Kryptolebias marmoratus XP_017276049.1 – phosphoglucomutase-1

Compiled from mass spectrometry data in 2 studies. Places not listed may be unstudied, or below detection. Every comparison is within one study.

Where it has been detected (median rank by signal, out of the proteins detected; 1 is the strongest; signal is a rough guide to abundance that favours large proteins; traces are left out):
- liver: #150 of 800 (1 study)
- brain: #250 of 810 (1 study)
- forebrain: #510 of 1200 (1 study)